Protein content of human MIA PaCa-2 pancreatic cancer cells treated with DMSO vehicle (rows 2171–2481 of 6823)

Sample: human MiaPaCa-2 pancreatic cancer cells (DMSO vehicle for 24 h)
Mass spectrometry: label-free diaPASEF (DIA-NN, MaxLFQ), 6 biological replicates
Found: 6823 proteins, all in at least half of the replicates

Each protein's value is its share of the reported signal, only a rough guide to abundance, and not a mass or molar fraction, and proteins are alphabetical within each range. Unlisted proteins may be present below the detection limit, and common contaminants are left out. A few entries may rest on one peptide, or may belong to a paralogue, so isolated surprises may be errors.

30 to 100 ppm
Aladin (AAAS) [Q9NRG9]; Acetoacetyl-CoA synthetase (AACS) [Q86V21]; ATP-binding cassette sub-family F member 3 (ABCF3) [Q9NUQ8]; Acetyl-CoA carboxylase 2 (ACACB/ACACA) [O00763]; Golgi resident protein GCP60 (ACBD3) [Q9H3P7]; Malonate--CoA ligase ACSF3, mitochondrial (ACSF3) [Q4G176]; Aminoacylase-1 (ACY1) [Q03154]; Disintegrin and metalloproteinase domain-containing protein 9 (ADAM9) [Q13443]; Androglobin (ADGB) [Q8N7X0]; Adipose-secreted signaling protein (ADISSP) [Q9GZN8]; Type-1 angiotensin II receptor-associated protein (AGTRAP) [Q6RW13]; Protein ELYS (AHCTF1) [Q8WYP5]; AH receptor-interacting protein (AIP) [O00170]; A-kinase anchor protein 17A (AKAP17A) [Q02040]; Aldehyde dehydrogenase family 16 member A1 (ALDH16A1) [Q8IZ83]; Dolichyl pyrophosphate Glc1Man9GlcNAc2 alpha-1,3-glucosyltransferase (ALG8) [Q9BVK2]; AMP deaminase 2 (AMPD2) [Q01433]; Ankyrin repeat domain-containing protein 17 (ANKRD17/ANKHD1) [O75179]; AP-3 complex subunit mu-2 (AP3M2/AP3M1) [P53677]; Methylthioribulose-1-phosphate dehydratase (APIP) [Q96GX9]; MICOS complex subunit MIC27 (APOOL) [Q6UXV4]; Rho guanine nucleotide exchange factor 1 (ARHGEF1) [Q92888]; LisH domain-containing protein ARMC9 (ARMC9) [Q7Z3E5]; Copper transport protein ATOX1 (ATOX1) [O00244]; V-type proton ATPase subunit S1 (ATP6AP1) [Q15904]; V-type proton ATPase 116 kDa subunit a 1 (ATP6V0A1) [Q93050]; BAG family molecular chaperone regulator 3 (BAG3) [O95817]; Golgi-resident adenosine 3',5'-bisphosphate 3'-phosphatase (BPNT2) [Q9NX62].
Caspase activity and apoptosis inhibitor 1 (CAAP1) [Q9H8G2]; Calcium-binding protein 39 (CAB39) [Q9Y376]; Calcium-regulated heat-stable protein 1 (CARHSP1) [Q9Y2V2]; Caspase-3 (CASP3) [P42574]; Caspase-6 (CASP6) [P55212]; Caspase-8 (CASP8) [Q14790]; Chromobox protein homolog 5 (CBX5) [P45973]; Coiled-coil domain-containing protein 12 (CCDC12) [Q8WUD4]; Coiled-coil domain-containing protein 124 (CCDC124) [Q96CT7]; Coiled-coil domain-containing protein 6 (CCDC6) [Q16204]; Coiled-coil domain-containing protein 90B, mitochondrial (CCDC90B) [Q9GZT6]; CD2 antigen cytoplasmic tail-binding protein 2 (CD2BP2) [O95400]; Translation initiation factor eIF2 assembly protein (CDC123) [O75794]; Parafibromin (CDC73) [Q6P1J9]; CUB domain-containing protein 1 (CDCP1) [Q9H5V8]; Cyclin-dependent kinase 9 (CDK9) [P50750]; CUGBP Elav-like family member 2 (CELF2/CELF1) [O95319]; Calcineurin B homologous protein 1 (CHP1) [Q99653]; H(+)/Cl(-) exchange transporter 3 (CLCN3/CLCN4/CLCN5) [P51790]; Mitochondrial disaggregase (CLPB) [Q9H078]; Clustered mitochondria protein homolog (CLUH) [O75153]; N-acylneuraminate cytidylyltransferase (CMAS) [Q8NFW8]; Calponin-3 (CNN3/CNN2) [Q15417]; Cytochrome c oxidase assembly factor 6 homolog (COA6) [Q5JTJ3]; 2-methoxy-6-polyprenyl-1,4-benzoquinol methylase, mitochondrial (COQ5) [Q5HYK3]; Cleavage and polyadenylation specificity factor subunit 1 (CPSF1) [Q10570]; Carnitine O-palmitoyltransferase 2, mitochondrial (CPT2) [P23786]; Protein disulfide isomerase CRELD1 (CRELD1) [Q96HD1].
Protein disulfide isomerase CRELD2 (CRELD2) [Q6UXH1]; Adapter molecule crk (CRK) [P46108]; CTP synthase 2 (CTPS2) [Q9NRF8]; Cullin-4B (CUL4B) [Q13620]; Cullin-5 (CUL5) [Q93034]; Plasma membrane ascorbate-dependent reductase CYBRD1 (CYBRD1) [Q53TN4]; Lipoamide acyltransferase component of branched-chain alpha-keto acid dehydrogenase complex, mitochondrial (DBT) [P11182]; N(G),N(G)-dimethylarginine dimethylaminohydrolase 1 (DDAH1) [O94760]; Probable ATP-dependent RNA helicase DDX10 (DDX10) [Q13206]; 2-oxoadipate dehydrogenase complex component E1 (DHTKD1) [Q96HY7]; DnaJ homolog subfamily C member 10 (DNAJC10) [Q8IXB1]; DnaJ homolog subfamily C member 13 (DNAJC13) [O75165]; DnaJ homolog subfamily C member 9 (DNAJC9) [Q8WXX5]; Dynamin-binding protein (DNMBP) [Q6XZF7]; Dual specificity protein phosphatase 3 (DUSP3) [P51452]; Dysferlin (DYSF/MYOF) [O75923]; Endothelin-converting enzyme 1 (ECE1) [P42892]; Ethylmalonyl-CoA decarboxylase (ECHDC1) [Q9NTX5]; Enoyl-CoA delta isomerase 2 (ECI2) [O75521]; EH domain-containing protein 4 (EHD4/EHD1) [Q9H223]; Translation initiation factor eIF2B subunit beta (EIF2B2) [P49770]; Elongator complex protein 1 (ELP1) [O95163]; Elongator complex protein 2 (ELP2) [Q6IA86]; ER membrane protein complex subunit 3 (EMC3) [Q9P0I2]; ER membrane protein complex subunit 6 (EMC6) [Q9BV81]; Gamma-enolase (ENO2) [P09104]; Enolase-phosphatase E1 (ENOPH1) [Q9UHY7]; Band 4.1-like protein 2 (EPB41L2) [O43491].
GTPase Era, mitochondrial (ERAL1) [O75616]; 3'-5' exoribonuclease 1 (ERI1) [Q8IV48]; Exosome complex component CSL4 (EXOSC1) [Q9Y3B2]; Exosome complex component 10 (EXOSC10) [Q01780]; Exosome complex component RRP4 (EXOSC2) [Q13868]; Exosome complex component RRP40 (EXOSC3) [Q9NQT5]; Exosome complex component RRP46 (EXOSC5) [Q9NQT4]; Exosome complex component RRP42 (EXOSC7) [Q15024]; Exosome complex component RRP45 (EXOSC9) [Q06265]; Oxaloacetate tautomerase FAHD2B, mitochondrial (FAHD2B/FAHD2A) [Q6P2I3]; Protein NOXP20 (FAM114A1) [Q8IWE2]; Protein FAM32A (FAM32A) [Q9Y421]; FAST kinase domain-containing protein 2, mitochondrial (FASTKD2) [Q9NYY8]; FAST kinase domain-containing protein 5, mitochondrial (FASTKD5) [Q7L8L6]; Ferrochelatase, mitochondrial (FECH) [P22830]; Four and a half LIM domains protein 2 (FHL2) [Q14192]; Peptidyl-prolyl cis-trans isomerase FKBP14 (FKBP14) [Q9NWM8]; Peptidyl-prolyl cis-trans isomerase FKBP5 (FKBP5) [Q13451]; FLYWCH family member 2 (FLYWCH2) [Q96CP2]; Fructosamine-3-kinase (FN3K) [Q9H479]; FUN14 domain-containing protein 2 (FUNDC2) [Q9BWH2]; UAP56-interacting factor (FYTTD1) [Q96QD9]; Gem-associated protein 4 (GEMIN4) [P57678]; Golgi to ER traffic protein 4 homolog (GET4) [Q7L5D6]; Golgin subfamily A member 4 (GOLGA4) [Q13439]; Golgin subfamily A member 7 (GOLGA7) [Q7Z5G4]; Glutathione S-transferase Mu 1 (GSTM1) [P09488]; Glutathione S-transferase theta-1 (GSTT1) [P30711].
General transcription factor IIF subunit 2 (GTF2F2) [P13984]; Glycogen [starch] synthase, muscle (GYS1) [P13807]; Histone deacetylase 2 (HDAC2) [Q92769]; Histone deacetylase 3 (HDAC3/HDAC1/HDAC2) [O15379]; 5'-deoxynucleotidase HDDC2 (HDDC2) [Q7Z4H3]; Beta-hexosaminidase subunit alpha (HEXA) [P06865]; Protein HEXIM1 (HEXIM1) [O94992]; Hepatocyte growth factor-regulated tyrosine kinase substrate (HGS) [O14964]; HLA class I histocompatibility antigen, A alpha chain (HLA-A) [P04439]; Heterogeneous nuclear ribonucleoprotein L-like (HNRNPLL) [Q8WVV9]; HCLS1-binding protein 3 (HS1BP3) [Q53T59]; Isocitrate dehydrogenase [NAD] subunit gamma, mitochondrial (IDH3G) [P51553]; Integrin-linked kinase-associated serine/threonine phosphatase 2C (ILKAP) [Q9H0C8]; Inverted formin-2 (INF2) [Q27J81]; Iron-sulfur cluster assembly enzyme ISCU (ISCU) [Q9H1K1]; Isochorismatase domain-containing protein 2 (ISOC2) [Q96AB3]; Jupiter microtubule associated homolog 1 (JPT1) [Q9UK76]; Kinesin-like protein KIF15 (KIF15) [Q9NS87]; Kinesin-like protein KIF1A (KIF1A) [Q12756]; Importin subunit alpha-5 (KPNA1) [P52294]; Kynurenine--oxoglutarate transaminase 3 (KYAT3) [Q6YP21]; Endoribonuclease LACTB2 (LACTB2) [Q53H82]; La-related protein 4 (LARP4) [Q71RC2]; Leucine--tRNA ligase, mitochondrial (LARS2) [Q15031]; Lysocardiolipin acyltransferase 1 (LCLAT1) [Q6UWP7]; LEM domain-containing protein 2 (LEMD2) [Q8NC56]; Galectin-8 (LGALS8) [O00214]; Lysophosphatidylcholine acyltransferase 1 (LPCAT1) [Q8NF37].
U6 snRNA-associated Sm-like protein LSm1 (LSM1) [O15116]; Tyrosine-protein kinase Lyn (LYN) [P07948]; Cation-dependent mannose-6-phosphate receptor (M6PR) [P20645]; Beta-mannosidase (MANBA/XPNPEP1) [O00462]; Multiple coagulation factor deficiency protein 2 (MCFD2) [Q8NI22]; Midasin (MDN1) [Q9NU22]; Mediator of RNA polymerase II transcription subunit 1 (MED1) [Q15648]; Mitofusin-2 (MFN2/MFN1) [O95140]; Protein MIX23 (MIX23) [Q4VC31]; Proliferation marker protein Ki-67 (MKI67) [P46013]; MOB kinase activator 1B (MOB1B/MOB1A) [Q7L9L4]; 3-mercaptopyruvate sulfurtransferase (MPST) [P25325]; Large ribosomal subunit protein bL27m (MRPL27) [Q9P0M9]; Large ribosomal subunit protein mL46 (MRPL46) [Q9H2W6]; Large ribosomal subunit protein mL48 (MRPL48) [Q96GC5]; Large ribosomal subunit protein mL50 (MRPL50) [Q8N5N7]; Large ribosomal subunit protein mL63 (MRPL57) [Q9BQC6]; Small ribosomal subunit protein uS10m (MRPS10) [P82664]; Small ribosomal subunit protein uS17m (MRPS17) [Q9Y2R5]; Small ribosomal subunit protein bS1m (MRPS28) [Q9Y2Q9]; Small ribosomal subunit protein mS35 (MRPS35) [P82673]; Small ribosomal subunit protein uS9m (MRPS9) [P82933]; DNA mismatch repair protein Msh2 (MSH2) [P43246]; Cytochrome c oxidase subunit 1 (MT-CO1) [P00395]; NADH-ubiquinone oxidoreductase chain 4 (MT-ND4) [P03905]; Myotubularin-related protein 11 (MTMR11) [A4FU01]; Poly(A) RNA polymerase, mitochondrial (MTPAP) [Q9NVV4]; Diphosphomevalonate decarboxylase (MVD) [P53602].
Unconventional myosin-XVIIIa (MYO18A) [Q92614]; N-acetyl-D-glucosamine kinase (NAGK) [Q9UJ70]; Protein NDRG3 (NDRG3) [Q9UGV2]; NADH dehydrogenase [ubiquinone] 1 alpha subcomplex subunit 2 (NDUFA2) [O43678]; Serine/threonine-protein kinase Nek9 (NEK9) [Q8TD19]; Merlin (NF2) [P35240]; Nuclear factor NF-kappa-B p100 subunit (NFKB2) [Q00653]; Peptide-N(4)-(N-acetyl-beta-glucosaminyl)asparagine amidase (NGLY1) [Q96IV0]; Na(+)/H(+) exchange regulatory cofactor NHE-RF1 (NHERF1) [O14745]; RNA-binding protein NOB1 (NOB1) [Q9ULX3]; Nucleolar protein 6 (NOL6) [Q9H6R4]; Nucleolar protein 14 (NOP14) [P78316]; NPC1-like intracellular cholesterol transporter 1 (NPC1L1) [Q9UHC9]; Ribosyldihydronicotinamide dehydrogenase [quinone] (NQO2) [P16083]; 5-cytosine rRNA methyltransferase NSUN4 (NSUN4) [Q96CB9]; 28S rRNA (cytosine-C(5))-methyltransferase (NSUN5) [Q96P11]; Cancer-related nucleoside-triphosphatase (NTPCR) [Q9BSD7]; Nucleobindin-1 (NUCB1) [Q02818]; Diphosphoinositol polyphosphate phosphohydrolase 1 (NUDT3) [O95989]; Nuclear mitotic apparatus protein 1 (NUMA1) [Q14980]; Protein numb homolog (NUMB) [P49757]; Nuclear pore complex protein Nup153 (NUP153) [P49790]; Nucleoporin Nup43 (NUP43) [Q8NFH3]; Nucleoporin p54 (NUP54) [Q7Z3B4]; Oxysterol-binding protein-related protein 8 (OSBPL8) [Q9BZF1]; Oxysterol-binding protein-related protein 9 (OSBPL9) [Q96SU4]; Polyadenylate-binding protein-interacting protein 1 (PAIP1) [Q9H074]; Protein PALS2 (PALS2) [Q9NZW5].
Poly(A)-specific ribonuclease PARN (PARN) [O95453]; Alpha-parvin (PARVA) [Q9NVD7]; Pyruvate carboxylase, mitochondrial (PC) [P11498]; Pecanex-like protein 4 (PCNX4) [Q63HM2]; Phosducin-like protein 3 (PDCL3) [Q9H2J4]; 6-phosphofructo-2-kinase/fructose-2,6-bisphosphatase 2 (PFKFB2) [O60825]; Glycerol-3-phosphate phosphatase (PGP) [A6NDG6]; GPI-anchor transamidase component PIGS (PIGS) [Q96S52]; Peptidyl-prolyl cis-trans isomerase NIMA-interacting 1 (PIN1) [Q13526]; Serine/threonine-protein kinase N2 (PKN2) [Q16513]; 1-phosphatidylinositol 4,5-bisphosphate phosphodiesterase eta-1 (PLCH1) [Q4KWH8]; Pyridoxal phosphate homeostasis protein (PLPBP) [O94903]; Phosphomevalonate kinase (PMVK) [Q15126]; GDP-fucose protein O-fucosyltransferase 2 (POFUT2) [Q9Y2G5]; DNA-directed RNA polymerase II subunit RPB1 (POLR2A) [P24928]; DNA-directed RNA polymerase II subunit RPB2 (POLR2B) [P30876]; Serum paraoxonase/arylesterase 2 (PON2) [Q15165]; Ribonucleases P/MRP protein subunit POP1 (POP1) [Q99575]; Protein phosphatase 1 regulatory subunit 12A (PPP1R12A) [O14974]; Serine/threonine-protein phosphatase 2A catalytic subunit alpha isoform (PPP2CA) [P67775]; Serine/threonine-protein phosphatase 4 catalytic subunit (PPP4C) [P60510]; Serine/threonine-protein phosphatase 5 (PPP5C) [P53041]; Serine/threonine-protein kinase PRP4 homolog (PRP4K) [Q13523]; Proteasome activator complex subunit 4 (PSME4) [Q14997]; Proteasome inhibitor PI31 subunit (PSMF1) [Q92530]; Small ribosomal subunit protein mS39 (PTCD3) [Q96EY7]; Phosphatidylserine synthase 1 (PTDSS1) [P48651]; N-acetyltaurine hydrolase (PTER) [Q96BW5].
Prostaglandin reductase 2 (PTGR2) [Q8N8N7]; Phosphatidylglycerophosphatase and protein-tyrosine phosphatase 1 (PTPMT1) [Q8WUK0]; Tyrosine-protein phosphatase non-receptor type 1 (PTPN1) [P18031]; Pumilio homolog 1 (PUM1/PUM2) [Q14671]; Ras-related protein Rab-31 (RAB31/RAB22A) [Q13636]; Ras-related protein Rab-38 (RAB38/RAB32) [P57729]; Ras-related protein Rab-8B (RAB8B) [Q92930]; Rab-like protein 6 (RABL6) [Q3YEC7]; mRNA export factor RAE1 (RAE1) [P78406]; Ras-associated and pleckstrin homology domains-containing protein 1 (RAPH1) [Q70E73]; Pre-mRNA-splicing factor RBM22 (RBM22) [Q9NW64]; All-trans-retinol 13,14-reductase (RETSAT) [Q6NUM9]; 2-iminobutanoate/2-iminopropanoate deaminase (RIDA) [P52758]; Required for meiotic nuclear division protein 1 homolog (RMND1) [Q9NWS8]; E3 ubiquitin-protein ligase RNF149 (RNF149) [Q8NC42]; E3 ubiquitin-protein ligase RNF213 (RNF213) [Q63HN8]; Replication protein A 32 kDa subunit (RPA2) [P15927]; Regulation of nuclear pre-mRNA domain-containing protein 1B (RPRD1B) [Q9NQG5]; RNA transcription, translation and transport factor protein (RTRAF) [Q9Y224]; RWD domain-containing protein 1 (RWDD1) [Q9H446]; Phosphatidylinositol-3-phosphatase SAC1 (SACM1L) [Q9NTJ5]; Thialysine N-epsilon-acetyltransferase (SAT2) [Q96F10]; Endophilin-B1 (SH3GLB1) [Q9Y371]; Endophilin-B2 (SH3GLB2) [Q9NR46]; Solute carrier family 35 member F6 (SLC35F6) [Q8N357]; Anion exchange protein 2 (SLC4A2) [P04920]; SWI/SNF-related matrix-associated actin-dependent regulator of chromatin subfamily A member 1 (SMARCA1) [P28370]; Sorting nexin-27 (SNX27) [Q96L92].
Mitochondrial inner membrane m-AAA protease component paraplegin (SPG7) [Q9UQ90]; Spectrin beta chain, non-erythrocytic 2 (SPTBN2/SPTBN1) [O15020]; Serine palmitoyltransferase 1 (SPTLC1) [O15269]; SRSF protein kinase 1 (SRPK1) [Q96SB4]; Serine/arginine-rich splicing factor 10 (SRSF10) [O75494]; Signal transducing adapter molecule 1 (STAM) [Q92783]; Syntaxin-7 (STX7) [O15400]; Synaptojanin-2-binding protein (SYNJ2BP) [P57105]; E3 ubiquitin-protein ligase synoviolin (SYVN1) [Q86TM6]; Tubulin-specific chaperone E (TBCE/CHTF18) [Q15813]; F-box-like/WD repeat-containing protein TBL1X (TBL1X/TBL1XR1) [O60907]; Threonine synthase-like 1 (THNSL1) [Q8IYQ7]; THO complex subunit 5 (THOC5) [Q13769]; Thymocyte nuclear protein 1 (THYN1) [Q9P016]; TIP41-like protein (TIPRL) [O75663]; Bax inhibitor 1 (TMBIM6) [P55061]; Protein TMED8 (TMED8) [Q6PL24]; Transmembrane protein 11, mitochondrial (TMEM11) [P17152]; Porimin (TMEM123) [Q8N131]; Transmembrane protein 205 (TMEM205) [Q6UW68]; Transmembrane protein 214 (TMEM214) [Q6NUQ4]; Thioredoxin-related transmembrane protein 2 (TMX2) [Q9Y320]; Trafficking protein particle complex subunit 3 (TRAPPC3) [O43617]; E3 ubiquitin-protein ligase TRIM56 (TRIM56) [Q9BRZ2]; Cdc42-interacting protein 4 (TRIP10) [Q15642]; tRNA (guanine(26)-N(2))-dimethyltransferase (TRMT1) [Q9NXH9]; tRNA (adenine(58)-N(1))-methyltransferase non-catalytic subunit TRM6 (TRMT6) [Q9UJA5]; CCA tRNA nucleotidyltransferase 1, mitochondrial (TRNT1) [Q96Q11].
Pseudouridylate synthase TRUB1 (TRUB1) [Q8WWH5]; Tumor susceptibility gene 101 protein (TSG101) [Q99816]; Translin-associated protein X (TSNAX) [Q99598]; Gamma-tubulin complex component 2 (TUBGCP2) [Q9BSJ2]; Alpha-taxilin (TXLNA) [P40222]; Gamma-taxilin (TXLNG) [Q9NUQ3]; NEDD8-activating enzyme E1 catalytic subunit (UBA3) [Q8TBC4]; Ubiquitin-like modifier-activating enzyme 6 (UBA6) [A0AVT1]; Ubiquitin-conjugating enzyme E2 G1 (UBE2G1) [P62253]; Ubiquilin-1 (UBQLN1) [Q9UMX0]; UBX domain-containing protein 7 (UBXN7) [O94888]; Ubiquitin-fold modifier-conjugating enzyme 1 (UFC1) [Q9Y3C8]; Protein unc-45 homolog A (UNC45A) [Q9H3U1]; Regulator of nonsense transcripts 2 (UPF2) [Q9HAU5]; Regulator of nonsense transcripts 3B (UPF3B) [Q9BZI7]; Ubiquitin carboxyl-terminal hydrolase 10 (USP10) [Q14694]; Ubiquitin carboxyl-terminal hydrolase 11 (USP11/USP4/USP15) [P51784]; Ubiquitin carboxyl-terminal hydrolase 24 (USP24) [Q9UPU5]; U3 small nucleolar RNA-associated protein 6 homolog (UTP6) [Q9NYH9]; Protein VAC14 homolog (VAC14) [Q08AM6]; Vesicle-associated membrane protein 7 (VAMP7) [P51809]; Vacuolar protein sorting-associated protein 4A (VPS4A) [Q9UN37]; Serine/threonine-protein kinase VRK1 (VRK1) [Q99986]; WD repeat-containing protein 81 (WDR81) [Q562E7]; ATPase WRNIP1 (WRNIP1) [Q96S55]; DNA repair protein XRCC1 (XRCC1) [P18887]; ATP-dependent zinc metalloprotease YME1L1 (YME1L1) [Q96TA2]; Zinc finger CCCH-type antiviral protein 1-like (ZC3HAV1L) [Q96H79].
Zinc finger CCHC domain-containing protein 8 (ZCCHC8) [Q6NZY4]; Zinc finger protein 593 (ZNF593) [O00488]; Zinc finger protein ZPR1 (ZPR1) [O75312].